Rattus norvegicus Gk, Glycerol kinase

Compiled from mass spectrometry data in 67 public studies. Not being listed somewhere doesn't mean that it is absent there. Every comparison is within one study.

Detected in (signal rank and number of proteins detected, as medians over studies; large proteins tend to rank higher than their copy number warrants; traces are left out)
  primary hepatocytes | #220 of 2200 (1 study)
  liver | #450 of 3000 (14 studies, middle half 360 to 550)
  kidney | #580 of 4000 (6 studies, 530 to 1100)
  lateral septum | #640 of 3800 (1 study)
  testis | #570 of 2900 (3 studies, 440 to 1000)
  cerebellar white matter | #830 of 4900 (1 study)
  kidney tubules | #1000 of 5900 (1 study)
  cardiomyocytes | #1000 of 5500 (1 study)
  urine | #600 of 1900 (1 study)
  cerebellum molecular layer | #1100 of 5100 (1 study)
  heart | #1200 of 4300 (8 studies, middle half 1100 to 1400)
  medial amygdala | #1400 of 4500 (1 study)
  left ventricle | #1600 of 5400 (1 study)
  nucleus accumbens | #1700 of 5900 (2 studies, 1100 to 2300)
  hippocampus | #1500 of 4600 (8 studies, middle half 1300 to 1800)
  NR8383 cells | #1800 of 6000 (1 study)
  frontal cortex | #1700 of 5800 (2 studies, 850 to 2600)
  spinal cord | #1800 of 5500 (4 studies, 1400 to 3600)
  spinal dorsal horn | #1000 of 1700 (1 study)
  medial prefrontal cortex | #1600 of 4500 (1 study)
  right ventricle | #1900 of 5300 (1 study)
  trigeminal ganglion | #1800 of 4800 (1 study)
  atrial cardiomyocytes | #1800 of 4400 (1 study)
  heart left ventricle | #1600 of 3300 (4 studies, 760 to 1900)
  right atrium | #2100 of 5700 (1 study)
  glomerulus | #2300 of 6200 (1 study)
  neurointermediate lobe of pituitary | #2500 of 7400 (2 studies, 2500 to 2600)
  left atrium | #2300 of 5600 (1 study)
  brain | #1800 of 3300 (5 studies, 1300 to 2700)
  cerebral cortex | #2200 of 3900 (1 study)
  submandibular gland | #2500 of 4700 (1 study)
  lung | #3300 of 7600 (2 studies, 3300 to 3400)
  neocortex | #2200 of 3300 (1 study)
  primitive heart tube | #3700 of 7100 (1 study)
  INS-1E cells | #4500 of 10000 (1 study)
  heart primordium | #4100 of 7200 (1 study)

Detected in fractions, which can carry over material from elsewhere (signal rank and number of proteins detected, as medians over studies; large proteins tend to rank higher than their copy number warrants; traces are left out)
  right ventricle, mitochondria | #330 of 2500 (1 study)
  frontal cortex, synaptosomes | #560 of 6700 (1 study)
  outer renal cortex, depleted of abundant proteins | #270 of 1500 (1 study)
  juxtamedullary renal cortex, depleted of abundant proteins | #280 of 1500 (1 study)
  spermatids, manchette | #300 of 1700 (1 study)
  prefrontal cortex, synaptosomes | #400 of 1800 (1 study)
  L6 myoblasts, membranes | #760 of 6200 (1 study)
  INS-1E cells, nucleus | #1100 of 9300 (1 study)
  hippocampus, synaptosomes | #560 of 2100 (1 study)

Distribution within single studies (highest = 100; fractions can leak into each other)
  liver 100, testis 72, kidney 66, brain 14, down to lung 5
  kidney 100, lung 6, testis 2
  fractions of INS-1E cells: nucleus 100, whole 9, membranes 4, cytoplasm 3

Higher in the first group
  angiotumoroid (tumor cells plus microvascular fragments) vs microvascular fragment spheroid — angiotumoroids of primary rat breast tumor cells co-cultured with adipose-derived microvascular fragments in low-attachment culture vs spheroids of rat adipose-derived microvascular fragments grown in low-attachment culture — 1.6× (n=4)
  7-day myotubes vs undifferentiated myoblasts — membrane-enriched fraction of rat L6 myoblast cell line differentiated into myotubes — 1.9× (n=3)

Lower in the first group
  high-dose disulfiram vs control diet — liver of adult male Sprague-Dawley rats fed a standard diet — 1.6× (n=8)

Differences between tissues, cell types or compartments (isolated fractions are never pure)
  brain vs liver — Rattus norvegicus — 3.5× lower (n=3)
  cytoplasm vs total lysate — Rattus norvegicus INS-1E cells — 3.6× lower (n=3)
  membrane fraction vs total lysate — Rattus norvegicus INS-1E cells — 2.2× lower (n=3)
  nucleus vs total lysate — Rattus norvegicus INS-1E cells — 11× higher (n=3)
  kidney vs lung — Rattus norvegicus — 15× higher (n=8, technical repeats)
  tubules vs glomeruli, after ex vivo perifusion — Rattus norvegicus — 4.1× higher (n=3)
  left atrium vs left ventricle — heart tissue of rats — 2.2× lower (n=3)
  liver vs brain — Rattus norvegicus — 6.9× higher (n=8, technical repeats)
  lung vs kidney — Rattus norvegicus — 18× lower (n=4)
  testis vs liver, both fresh frozen — Rattus norvegicus — 1.5× higher (n=4)
  testis vs kidney — Rattus norvegicus — 57× lower (n=4)